# Drosophila melanogaster Naa15-16 (N(Alpha)-acetyltransferase 15/16, isoform A)

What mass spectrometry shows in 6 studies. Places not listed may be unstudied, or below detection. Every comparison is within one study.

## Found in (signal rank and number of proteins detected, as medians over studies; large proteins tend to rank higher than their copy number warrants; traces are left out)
* prepupa — #860 of 6900 (1 study)
* larva — #890 of 5100 (2 studies, 850 to 930)
* midgut — #660 of 1400 (1 study)
* flight muscle — #920 of 2200 (1 study)
* head — #1600 of 5100 (2 studies, 1400 to 1800)

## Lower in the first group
* fat body of third instar Drosophila melanogaster larvae; POLγ exonuclease-deficient mtDNA mutator vs tamas wild-type control: 1.5× (n=4)